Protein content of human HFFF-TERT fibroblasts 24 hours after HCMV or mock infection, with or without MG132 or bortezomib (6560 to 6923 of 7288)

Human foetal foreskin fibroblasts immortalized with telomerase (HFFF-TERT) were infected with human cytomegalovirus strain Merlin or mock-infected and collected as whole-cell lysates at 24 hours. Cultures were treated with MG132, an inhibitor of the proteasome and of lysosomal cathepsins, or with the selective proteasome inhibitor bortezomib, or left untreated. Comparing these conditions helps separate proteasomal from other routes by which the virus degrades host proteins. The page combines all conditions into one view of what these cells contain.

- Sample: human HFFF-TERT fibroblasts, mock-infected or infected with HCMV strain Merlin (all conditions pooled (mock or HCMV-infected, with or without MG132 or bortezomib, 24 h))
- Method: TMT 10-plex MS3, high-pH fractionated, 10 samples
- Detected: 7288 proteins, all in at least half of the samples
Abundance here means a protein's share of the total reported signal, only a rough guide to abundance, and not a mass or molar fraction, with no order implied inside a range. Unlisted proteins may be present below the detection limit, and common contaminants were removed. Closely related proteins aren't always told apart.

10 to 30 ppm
A8MVJ9 (Putative histone PARylation factor 1-like); ABCA1 (Phospholipid-transporting ATPase ABCA1) [O95477]; ABHD17B (Alpha/beta hydrolase domain-containing protein 17B) [Q5VST6]; ABHD4 ((Lyso)-N-acylphosphatidylethanolamine lipase) [Q8TB40]; ACSL5 (Long-chain-fatty-acid--CoA ligase 5) [Q9ULC5]; ADAM15 (Disintegrin and metalloproteinase domain-containing protein 15) [Q13444]; ADAMTS2 (A disintegrin and metalloproteinase with thrombospondin motifs 2) [O95450]; ADH4 (All-trans-retinol dehydrogenase [NAD(+)] ADH4) [P08319]; AK6 (Adenylate kinase isoenzyme 6) [Q9Y3D8]; AKAP10 (A-kinase anchor protein 10, mitochondrial) [O43572]; ALMS1 (Centrosome-associated protein ALMS1) [Q8TCU4]; ANAPC1 (Anaphase-promoting complex subunit 1) [Q9H1A4]; ANKRD10 (Ankyrin repeat domain-containing protein 10) [Q9NXR5]; ANKRD16 (Ankyrin repeat domain-containing protein 16) [Q6P6B7]; AP1S1 (AP-1 complex subunit sigma-1A) [P61966]; APBA1 (Amyloid-beta A4 precursor protein-binding family A member 1) [Q02410]; ARAF (Serine/threonine-protein kinase A-Raf) [P10398]; ARMCX6 (Protein ARMCX6) [Q7L4S7]; ASB9 (Ankyrin repeat and SOCS box protein 9) [Q96DX5]; ATG4A (Cysteine protease ATG4A) [Q8WYN0]; ATP10D (Phospholipid-transporting ATPase VD) [Q9P241]; BCL7A (B-cell CLL/lymphoma 7 protein family member A) [Q4VC05]; BMPR1A (Bone morphogenetic protein receptor type-1A) [P36894]; BNIP3L (BCL2/adenovirus E1B 19 kDa protein-interacting protein 3-like) [O60238]; BRAT1 (Integrator complex assembly factor BRAT1) [Q6PJG6]; BTN3A3 (Butyrophilin subfamily 3 member A3) [O00478]; C11orf98 (Uncharacterized protein C11orf98) [E9PRG8]; C1orf43 (Protein C1orf43) [Q9BWL3]; C2CD3 (C2 domain-containing protein 3) [Q4AC94]; C8orf33 (UPF0488 protein C8orf33) [Q9H7E9].
CBARP (Voltage-dependent calcium channel beta subunit-associated regulatory protein) [Q8N350]; CCDC117 (Coiled-coil domain-containing protein 117) [Q8IWD4]; CCDC167 (Coiled-coil domain-containing protein 167) [Q9P0B6]; CCNYL1 (Cyclin-Y-like protein 1) [Q8N7R7]; CD36 (Platelet glycoprotein 4) [P16671]; CDC34 (Ubiquitin-conjugating enzyme E2 R1) [P49427]; CEBPG (CCAAT/enhancer-binding protein gamma) [P53567]; CHAC1 (Glutathione-specific gamma-glutamylcyclotransferase 1) [Q9BUX1]; CHCHD2 (Coiled-coil-helix-coiled-coil-helix domain-containing protein 2) [Q9Y6H1]; CHSY1 (Chondroitin sulfate synthase 1) [Q86X52]; CKS1B (Cyclin-dependent kinases regulatory subunit 1) [P61024]; CLIP4 (CAP-Gly domain-containing linker protein 4) [Q8N3C7]; CLUAP1 (Clusterin-associated protein 1) [Q96AJ1]; COQ7 (NADPH-dependent 3-demethoxyubiquinone 3-hydroxylase, mitochondrial) [Q99807]; COX6A1 (Cytochrome c oxidase subunit 6A1, mitochondrial) [P12074]; CYTH1 (Cytohesin-1) [Q15438]; DENND6A (Protein DENND6A) [Q8IWF6]; DHODH (Dihydroorotate dehydrogenase (quinone), mitochondrial) [Q02127]; DHRS4L1 (Putative dehydrogenase/reductase SDR family member 4-like 1) [P0CG22]; DLG3 (Disks large homolog 3) [Q92796]; DMWD (Dystrophia myotonica WD repeat-containing protein) [Q09019]; DNAJC24 (DnaJ homolog subfamily C member 24) [Q6P3W2]; DOCK6 (Dedicator of cytokinesis protein 6) [Q96HP0]; DPP8 (Dipeptidyl peptidase 8) [Q6V1X1]; DTX2 (Probable E3 ubiquitin-protein ligase DTX2) [Q86UW9]; DUS1L (tRNA-dihydrouridine(16/17) synthase [NAD(P)(+)]-like) [Q6P1R4]; DYNC1I1 (Cytoplasmic dynein 1 intermediate chain 1) [O14576]; EAPP (E2F-associated phosphoprotein) [Q56P03]; EED (Polycomb protein EED) [O75530]; ENTPD6 (Ectonucleoside triphosphate diphosphohydrolase 6) [O75354].
EPHA6 (Ephrin type-A receptor 6) [Q9UF33]; ERCC1 (DNA excision repair protein ERCC-1) [P07992]; EXT1 (Exostosin-1) [Q16394]; FAM204A (Protein FAM204A) [Q9H8W3]; FBXO7 (F-box only protein 7) [Q9Y3I1]; FBXW9 (F-box/WD repeat-containing protein 9) [Q5XUX1]; FEZ1 (Fasciculation and elongation protein zeta-1) [Q99689]; FZD2 (Frizzled-2) [Q14332]; GEM (GTP-binding protein GEM) [P55040]; GEMIN6 (Gem-associated protein 6) [Q8WXD5]; GM2A (Ganglioside GM2 activator) [P17900]; GON7 (EKC/KEOPS complex subunit GON7) [Q9BXV9]; GORASP1 (Golgi reassembly-stacking protein 1) [Q9BQQ3]; GPAA1 (GPI-anchor transamidase component GPAA1) [O43292]; GPR180 (Integral membrane protein GPR180) [Q86V85]; GPRASP2 (G-protein coupled receptor-associated sorting protein 2) [Q96D09]; HDHD5 (Haloacid dehalogenase-like hydrolase domain-containing 5) [Q9BXW7]; HINT2 (Adenosine 5'-monophosphoramidase HINT2) [Q9BX68]; HINT3 (Adenosine 5'-monophosphoramidase HINT3) [Q9NQE9]; HIVEP1 (Zinc finger protein 40) [P15822]; HMGXB4 (HMG domain-containing protein 4) [Q9UGU5]; HOMER1 (Homer protein homolog 1) [Q86YM7]; IBA57 (Iron-sulfur cluster assembly factor IBA57, mitochondrial) [Q5T440]; IER5 (Immediate early response gene 5 protein) [Q5VY09]; IFFO2 (Intermediate filament family orphan 2) [Q5TF58]; IFT140 (Intraflagellar transport protein 140 homolog) [Q96RY7]; ING3 (Inhibitor of growth protein 3) [Q9NXR8]; INO80C (INO80 complex subunit C) [Q6PI98]; IRX2 (Iroquois-class homeodomain protein IRX-2) [Q9BZI1]; ITPKB (Inositol-trisphosphate 3-kinase B) [P27987].
KANSL2 (KAT8 regulatory NSL complex subunit 2) [Q9H9L4]; KDM5C (Lysine-specific demethylase 5C) [P41229]; KIF14 (Kinesin-like protein KIF14) [Q15058]; KLF2 (Krueppel-like factor 2) [Q9Y5W3]; KLHL22 (Kelch-like protein 22) [Q53GT1]; KPTN (KICSTOR complex protein kaptin) [Q9Y664]; L3MBTL2 (Lethal(3)malignant brain tumor-like protein 2) [Q969R5]; LIN9 (Protein lin-9 homolog) [Q5TKA1]; LRCH4 (Leucine-rich repeat and calponin homology domain-containing protein 4) [O75427]; LRP12 (Low-density lipoprotein receptor-related protein 12) [Q9Y561]; LRRC1 (Leucine-rich repeat-containing protein 1) [Q9BTT6]; LRRC15 (Leucine-rich repeat-containing protein 15) [Q8TF66]; LRRC7 (Leucine-rich repeat-containing protein 7) [Q96NW7]; LYSMD1 (LysM and putative peptidoglycan-binding domain-containing protein 1) [Q96S90]; MAFK (Transcription factor MafK) [O60675]; MAP1LC3A (Microtubule-associated protein 1 light chain 3 alpha) [Q9H492]; MEA1 (Male-enhanced antigen 1) [Q16626]; MELK (Maternal embryonic leucine zipper kinase) [Q14680]; METAP1D (Methionine aminopeptidase 1D, mitochondrial) [Q6UB28]; MGARP (Protein MGARP) [Q8TDB4]; MIS18BP1 (Mis18-binding protein 1) [Q6P0N0]; MITD1 (MIT domain-containing protein 1) [Q8WV92]; MKRN4P (Putative E3 ubiquitin-protein ligase makorin-4) [Q13434]; MMAA (Methylmalonic aciduria type A protein, mitochondrial) [Q8IVH4]; MPV17 (Mitochondrial inner membrane protein Mpv17) [P39210]; MRGBP (MRG/MORF4L-binding protein) [Q9NV56]; MRM2 (rRNA methyltransferase 2, mitochondrial) [Q9UI43]; MRPL57 (Large ribosomal subunit protein mL63) [Q9BQC6]; MRPS33 (Small ribosomal subunit protein mS33) [Q9Y291]; MSX2 (Homeobox protein MSX-2) [P35548].
MTNAP1 (Mitochondrial nucleoid-associated protein 1) [Q9BSJ5]; MUC16 (Mucin-16) [Q8WXI7]; MYO7A (Unconventional myosin-VIIa) [Q13402]; NAALADL2 (Inactive N-acetylated-alpha-linked acidic dipeptidase-like protein 2) [Q58DX5]; NARF (Nuclear prelamin A recognition factor) [Q9UHQ1]; NAT9 (Alpha/beta-tubulin-N-acetyltransferase 9) [Q9BTE0]; NDE1 (Nuclear distribution protein nudE homolog 1) [Q9NXR1]; NFASC (Neurofascin) [O94856]; NOL4L (Nucleolar protein 4-like) [Q96MY1]; NOTCH1 (Neurogenic locus notch homolog protein 1) [P46531]; NR2C2AP (Nuclear receptor 2C2-associated protein) [Q86WQ0]; NT5C3B (7-methylguanosine phosphate-specific 5'-nucleotidase) [Q969T7]; NUAK1 (NUAK family SNF1-like kinase 1) [O60285]; OGFOD3 (2-oxoglutarate and iron-dependent oxygenase domain-containing protein 3) [Q6PK18]; P2RX4 (P2X purinoceptor 4) [Q99571]; PCGF5 (Polycomb group RING finger protein 5) [Q86SE9]; PCIF1 (mRNA (2'-O-methyladenosine-N(6)-)-methyltransferase) [Q9H4Z3]; PDE8A (High affinity cAMP-specific and IBMX-insensitive 3',5'-cyclic phosphodiesterase 8A) [O60658]; PGAP1 (GPI inositol-deacylase) [Q75T13]; PGGT1B (Geranylgeranyl transferase type-1 subunit beta) [P53609]; PIP4P2 (Type 2 phosphatidylinositol 4,5-bisphosphate 4-phosphatase) [Q8N4L2]; PLPP1 (Phospholipid phosphatase 1) [O14494]; PLXNA2 (Plexin-A2) [O75051]; PPL (Periplakin) [O60437]; PPP1R15A (Protein phosphatase 1 regulatory subunit 15A) [O75807]; PRIMPOL (DNA-directed primase/polymerase protein) [Q96LW4]; PRPF38A (Pre-mRNA-splicing factor 38A) [Q8NAV1]; PRR12 (Proline-rich protein 12) [Q9ULL5]; PRRX1 (Paired mesoderm homeobox protein 1) [P54821]; PTDSS2 (Phosphatidylserine synthase 2) [Q9BVG9].
PTOV1 (Prostate tumor-overexpressed gene 1 protein) [Q86YD1]; PTPN18 (Tyrosine-protein phosphatase non-receptor type 18) [Q99952]; QSOX2 (Sulfhydryl oxidase 2) [Q6ZRP7]; RAC2 (Ras-related C3 botulinum toxin substrate 2) [P15153]; RIT1 (GTP-binding protein Rit1) [Q92963]; RNF185 (E3 ubiquitin-protein ligase RNF185) [Q96GF1]; RP9 (Retinitis pigmentosa 9 protein) [Q8TA86]; RPAIN (RPA-interacting protein) [Q86UA6]; RPP25 (Ribonuclease P protein subunit p25) [Q9BUL9]; RSBN1 (Lysine-specific demethylase 9) [Q5VWQ0]; RWDD1 (RWD domain-containing protein 1) [Q9H446]; SASS6 (Spindle assembly abnormal protein 6 homolog) [Q6UVJ0]; SCAMP1 (Secretory carrier-associated membrane protein 1) [O15126]; SCAP (Sterol regulatory element-binding protein cleavage-activating protein) [Q12770]; SCAPER (S phase cyclin A-associated protein in the endoplasmic reticulum) [Q9BY12]; SCD (Stearoyl-CoA desaturase) [O00767]; SCNM1 (Sodium channel modifier 1) [Q9BWG6]; SDHAF3 (Succinate dehydrogenase assembly factor 3, mitochondrial) [Q9NRP4]; SEPTIN6 (Septin-6) [Q14141]; SH3RF3 (E3 ubiquitin-protein ligase SH3RF3) [Q8TEJ3]; SHROOM1 (Protein Shroom1) [Q2M3G4]; SIKE1 (Suppressor of IKBKE 1) [Q9BRV8]; SLC20A1 (Sodium-dependent phosphate transporter 1) [Q8WUM9]; SLC23A2 (Solute carrier family 23 member 2) [Q9UGH3]; SLC26A6 (Solute carrier family 26 member 6) [Q9BXS9]; SLC30A4 (Probable proton-coupled zinc antiporter SLC30A4) [O14863]; SLC35B3 (Adenosine 3'-phospho 5'-phosphosulfate transporter 2) [Q9H1N7]; SLC8A1 (Sodium/calcium exchanger 1) [P32418]; SMAD5 (Mothers against decapentaplegic homolog 5) [Q99717]; SNRK (SNF-related serine/threonine-protein kinase) [Q9NRH2].
SNTA1 (Alpha-1-syntrophin) [Q13424]; SPHK1 (Sphingosine kinase 1) [Q9NYA1]; SPRY4 (Protein sprouty homolog 4) [Q9C004]; STARD4 (StAR-related lipid transfer protein 4) [Q96DR4]; STC2 (Stanniocalcin-2) [O76061]; TAF5 (Transcription initiation factor TFIID subunit 5) [Q15542]; TAF5L (TAF5-like RNA polymerase II p300/CBP-associated factor-associated factor 65 kDa subunit 5L) [O75529]; TAF6L (TAF6-like RNA polymerase II p300/CBP-associated factor-associated factor 65 kDa subunit 6L) [Q9Y6J9]; TCF7L2 (Transcription factor 7-like 2) [Q9NQB0]; TECPR1 (Tectonin beta-propeller repeat-containing protein 1) [Q7Z6L1]; TENT4A (Terminal nucleotidyltransferase 4A) [Q5XG87]; THNSL1 (Threonine synthase-like 1) [Q8IYQ7]; THTPA (Thiamine-triphosphatase) [Q9BU02]; TIMM10B (Mitochondrial import inner membrane translocase subunit Tim10 B) [Q9Y5J6]; TLE5 (TLE family member 5) [Q08117]; TMCO4 (Transmembrane and coiled-coil domain-containing protein 4) [Q5TGY1]; TMEM242 (Transmembrane protein 242) [Q9NWH2]; TNFRSF10A (Tumor necrosis factor receptor superfamily member 10A) [O00220]; TRAF1 (TNF receptor-associated factor 1) [Q13077]; TREX1 (Three-prime repair exonuclease 1) [Q9NSU2]; TRMT10A (tRNA methyltransferase 10 homolog A) [Q8TBZ6]; TRMT11 (tRNA (guanine(10)-N(2))-methyltransferase TRMT11) [Q7Z4G4]; TRPC4 (Short transient receptor potential channel 4) [Q9UBN4]; TSC22D2 (TSC22 domain family protein 2) [O75157]; TSHZ1 (Teashirt homolog 1) [Q6ZSZ6]; TSPYL1 (Testis-specific Y-encoded-like protein 1) [Q9H0U9]; TTC5 (Tetratricopeptide repeat protein 5) [Q8N0Z6]; TTC7B (Tetratricopeptide repeat protein 7B) [Q86TV6]; TULP3 (Tubby-related protein 3) [O75386]; UBE2A (Ubiquitin-conjugating enzyme E2 A) [P49459].
UBE2T (Ubiquitin-conjugating enzyme E2 T) [Q9NPD8]; UBQLN4 (Ubiquilin-4) [Q9NRR5]; UBTD1 (Ubiquitin domain-containing protein 1) [Q9HAC8]; UL145 (Protein UL145) [F5HF44] from Human cytomegalovirus; US14 (Membrane protein US14) [F5HD92] from Human cytomegalovirus; USF1 (Upstream stimulatory factor 1) [P22415]; USP3 (Ubiquitin carboxyl-terminal hydrolase 3) [Q9Y6I4]; VANGL1 (Vang-like protein 1) [Q8TAA9]; VMP1 (Vacuole membrane protein 1) [Q96GC9]; WDR73 (Integrator complex assembly factor WDR73) [Q6P4I2]; WDR76 (WD repeat-containing protein 76) [Q9H967]; WSB2 (WD repeat and SOCS box-containing protein 2) [Q9NYS7]; YEATS4 (YEATS domain-containing protein 4) [O95619]; YPEL3 (Protein yippee-like 3) [P61236]; ZBTB8OS (Protein archease) [Q8IWT0]; ZCCHC9 (Zinc finger CCHC domain-containing protein 9) [Q8N567]; ZDBF2 (DBF4-type zinc finger-containing protein 2) [Q9HCK1]; ZDHHC6 (Palmitoyltransferase ZDHHC6) [Q9H6R6]; ZFAND1 (AN1-type zinc finger protein 1) [Q8TCF1]; ZFC3H1 (Zinc finger C3H1 domain-containing protein) [O60293]; ZNF24 (Zinc finger protein 24) [P17028]; ZNF277 (Zinc finger protein 277) [Q9NRM2]; ZNF407 (Zinc finger protein 407) [Q9C0G0]; ZNF503 (Zinc finger protein 503) [Q96F45]; ZNF593 (Zinc finger protein 593) [O00488]; ZNF597 (Zinc finger protein 597) [Q96LX8]; ZNHIT1 (Zinc finger HIT domain-containing protein 1) [O43257]; ZNRF2 (E3 ubiquitin-protein ligase ZNRF2) [Q8NHG8].

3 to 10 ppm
ABRAXAS1 (BRCA1-A complex subunit Abraxas 1) [Q6UWZ7]; ACSS1 (Acetyl-coenzyme A synthetase 2-like, mitochondrial) [Q9NUB1]; ACTR5 (Actin-related protein 5) [Q9H9F9]; ADAM12 (Disintegrin and metalloproteinase domain-containing protein 12) [O43184]; ANAPC5 (Anaphase-promoting complex subunit 5) [Q9UJX4]; ATF3 (Cyclic AMP-dependent transcription factor ATF-3) [P18847]; B3GAT3 (Galactosylgalactosylxylosylprotein 3-beta-glucuronosyltransferase 3) [O94766]; BCAT2 (Branched-chain-amino-acid aminotransferase, mitochondrial) [O15382]; BEND3 (BEN domain-containing protein 3) [Q5T5X7]; CALHM2 (Calcium homeostasis modulator protein 2) [Q9HA72]; CCDC77 (Coiled-coil domain-containing protein 77) [Q9BR77]; CCNB2 (G2/mitotic-specific cyclin-B2) [O95067]; CDCA5 (Sororin) [Q96FF9]; CENPT (Centromere protein T) [Q96BT3]; CEP85 (Centrosomal protein of 85 kDa) [Q6P2H3]; CLOCK (Circadian locomoter output cycles protein kaput) [O15516]; CLPTM1L (Lipid scramblase CLPTM1L) [Q96KA5]; CNKSR3 (Connector enhancer of kinase suppressor of ras 3) [Q6P9H4]; CNNM2 (Metal transporter CNNM2) [Q9H8M5]; COQ5 (2-methoxy-6-polyprenyl-1,4-benzoquinol methylase, mitochondrial) [Q5HYK3]; COX20 (Cytochrome c oxidase assembly protein COX20, mitochondrial) [Q5RI15]; CSGALNACT1 (Chondroitin sulfate N-acetylgalactosaminyltransferase 1) [Q8TDX6]; DCAF11 (DDB1- and CUL4-associated factor 11) [Q8TEB1]; DGUOK (Deoxyguanosine kinase, mitochondrial) [Q16854]; DIPK2A (Divergent protein kinase domain 2A) [Q8NDZ4]; ELMO1 (Engulfment and cell motility protein 1) [Q92556]; EVL (Ena/VASP-like protein) [Q9UI08]; FAM193B (Protein FAM193B) [Q96PV7].
FITM2 (Acyl-coenzyme A diphosphatase FITM2) [Q8N6M3]; FNBP1L (Formin-binding protein 1-like) [Q5T0N5]; FOXP1 (Forkhead box protein P1) [Q9H334]; GPBP1L1 (Vasculin-like protein 1) [Q9HC44]; GTF3C2 (General transcription factor 3C polypeptide 2) [Q8WUA4]; GTPBP6 (Putative GTP-binding protein 6) [O43824]; H3-3A (Histone H3.3) [P84243]; HAX1 (HCLS1-associated protein X-1) [O00165]; HDHD3 (Haloacid dehalogenase-like hydrolase domain-containing protein 3) [Q9BSH5]; HGH1 (Protein HGH1 homolog) [Q9BTY7]; HMCES (Abasic site processing protein HMCES) [Q96FZ2]; HSDL1 (Inactive hydroxysteroid dehydrogenase-like protein 1) [Q3SXM5]; HSPBAP1 (HSPB1-associated protein 1) [Q96EW2]; ID1 (DNA-binding protein inhibitor ID-1) [P41134]; IL10RB (Interleukin-10 receptor subunit beta) [Q08334]; IRF7 (Interferon regulatory factor 7) [Q92985]; ISCA1 (Iron-sulfur cluster assembly 1 homolog, mitochondrial) [Q9BUE6]; JADE2 (E3 ubiquitin-protein ligase Jade-2) [Q9NQC1]; JAGN1 (Protein jagunal homolog 1) [Q8N5M9]; KLF10 (Krueppel-like factor 10) [Q13118]; KLHL7 (Kelch-like protein 7) [Q8IXQ5]; KYAT1 (Kynurenine--oxoglutarate transaminase 1) [Q16773]; LAMC2 (Laminin subunit gamma-2) [Q13753]; LIN37 (Protein lin-37 homolog) [Q96GY3]; LONP2 (Lon protease homolog 2, peroxisomal) [Q86WA8]; MAGI2 (Membrane-associated guanylate kinase, WW and PDZ domain-containing protein 2) [Q86UL8]; MED20 (Mediator of RNA polymerase II transcription subunit 20) [Q9H944]; MEN1 (Menin) [O00255].
MFSD10 (Major facilitator superfamily domain-containing protein 10) [Q14728]; MGRN1 (E3 ubiquitin-protein ligase MGRN1) [O60291]; MLKL (Mixed lineage kinase domain-like protein) [Q8NB16]; NAA20 (N-alpha-acetyltransferase 20) [P61599]; NATD1 (Protein NATD1) [Q8N6N6]; NCAM1 (Neural cell adhesion molecule 1) [P13591]; NOA1 (Nitric oxide-associated protein 1) [Q8NC60]; NR1H2 (Oxysterols receptor LXR-beta) [P55055]; NSL1 (Kinetochore-associated protein NSL1 homolog) [Q96IY1]; OCC1 (Overexpressed in colon carcinoma 1 protein) [Q8TAD7]; OPLAH (5-oxoprolinase) [O14841]; PBX3 (Pre-B-cell leukemia transcription factor 3) [P40426]; PCDHGB4 (Protocadherin gamma-B4) [Q9UN71]; PGAM5 (Serine/threonine-protein phosphatase PGAM5, mitochondrial) [Q96HS1]; PINX1 (PIN2/TERF1-interacting telomerase inhibitor 1) [Q96BK5]; PLEKHM1 (Pleckstrin homology domain-containing family M member 1) [Q9Y4G2]; PMS1 (PMS1 protein homolog 1) [P54277]; PNPLA2 (Patatin-like phospholipase domain-containing protein 2) [Q96AD5]; POLD4 (DNA polymerase delta subunit 4) [Q9HCU8]; POLR1H (DNA-directed RNA polymerase I subunit RPA12) [Q9P1U0]; PPP1CC (Serine/threonine-protein phosphatase PP1-gamma catalytic subunit) [P36873]; PRR5 (Proline-rich protein 5) [P85299]; PSEN2 (Presenilin-2) [P49810]; PTDSS1 (Phosphatidylserine synthase 1) [P48651]; PTGES (Prostaglandin E synthase) [O14684]; PTGIS (Prostacyclin synthase) [Q16647]; PTTG1 (Securin) [O95997]; RAB11FIP3 (Rab11 family-interacting protein 3) [O75154].
RAB3C (Ras-related protein Rab-3C) [Q96E17]; RASSF2 (Ras association domain-containing protein 2) [P50749]; RBBP8 (DNA endonuclease RBBP8) [Q99708]; REL (Proto-oncogene c-Rel) [Q04864]; RMND5A (E3 ubiquitin-protein transferase RMND5A) [Q9H871]; RNF24 (RING finger protein 24) [Q9Y225]; RPS6KA6 (Ribosomal protein S6 kinase alpha-6) [Q9UK32]; RPUSD4 (Pseudouridylate synthase RPUSD4, mitochondrial) [Q96CM3]; SERGEF (Secretion-regulating guanine nucleotide exchange factor) [Q9UGK8]; SH2B2 (SH2B adapter protein 2) [O14492]; SIVA1 (Apoptosis regulatory protein Siva) [O15304]; SLC7A6OS (Probable RNA polymerase II nuclear localization protein SLC7A6OS) [Q96CW6]; SNX24 (Sorting nexin-24) [Q9Y343]; SPCS1 (Signal peptidase complex subunit 1) [Q9Y6A9]; SPRTN (DNA-dependent metalloprotease SPRTN) [Q9H040]; SSR3 (Translocon-associated protein subunit gamma) [Q9UNL2]; STARD7 (StAR-related lipid transfer protein 7, mitochondrial) [Q9NQZ5]; SVIP (Small VCP/p97-interacting protein) [Q8NHG7]; TBC1D1 (TBC1 domain family member 1) [Q86TI0]; TBC1D17 (TBC1 domain family member 17) [Q9HA65]; TGFBR1 (TGF-beta receptor type-1) [P36897]; TMEM205 (Transmembrane protein 205) [Q6UW68]; TMEM223 (Transmembrane protein 223) [A0PJW6]; TMEM237 (Transmembrane protein 237) [Q96Q45]; TMEM248 (Transmembrane protein 248) [Q9NWD8]; TMEM260 (Protein O-mannosyl-transferase TMEM260) [Q9NX78]; TONSL (Tonsoku-like protein) [Q96HA7]; TOX2 (TOX high mobility group box family member 2) [Q96NM4].
TRIM68 (E3 ubiquitin-protein ligase TRIM68) [Q6AZZ1]; TRPC4AP (Short transient receptor potential channel 4-associated protein) [Q8TEL6]; TTI1 (TELO2-interacting protein 1 homolog) [O43156]; UBE2E2 (Ubiquitin-conjugating enzyme E2 E2) [Q96LR5]; US8 (Membrane glycoprotein US8) [F5HB52] from Human cytomegalovirus; UTP23 (rRNA-processing protein UTP23 homolog) [Q9BRU9]; VEGFC (Vascular endothelial growth factor C) [P49767]; XBP1 (X-box-binding protein 1) [P17861]; YIPF4 (Protein YIPF4) [Q9BSR8]; YIPF6 (Protein YIPF6) [Q96EC8]; ZCRB1 (Zinc finger CCHC-type and RNA-binding motif-containing protein 1) [Q8TBF4]; ZNF316 (Zinc finger protein 316) [A6NFI3]; ZNF346 (Zinc finger protein 346) [Q9UL40]; ZNHIT3 (Zinc finger HIT domain-containing protein 3) [Q15649].